Short-chain fatty acids in stool of high-risk human infants who did not develop peanut allergy

Stool was collected in infancy from children enrolled at 3 to 15 months of age in a multi-center US cohort. They were at high risk of peanut allergy because of likely egg or milk allergy or moderate to severe atopic dermatitis. This group did not go on to develop peanut allergy by mid-childhood. A targeted panel of short-chain fatty acids, which gut bacteria mainly produce by fermenting dietary carbohydrate and, for the branched forms, amino acids, was measured after derivatization.

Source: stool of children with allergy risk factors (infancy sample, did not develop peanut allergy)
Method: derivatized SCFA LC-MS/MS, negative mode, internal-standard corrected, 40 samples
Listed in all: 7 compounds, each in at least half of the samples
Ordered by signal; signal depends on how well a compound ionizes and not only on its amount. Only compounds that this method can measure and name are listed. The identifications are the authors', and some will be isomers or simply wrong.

Acetic acid
Propionic acid
Butyric acid
Isobutyric acid
Formic acid
Isovaleric acid
Valeric acid

Acetic acid leads the panel, followed by propionic and butyric acids, the usual order for products of bacterial carbohydrate fermentation in the gut. The branched-chain acids isobutyric and isovaleric acid come from fermentation of valine and leucine and sit at lower levels.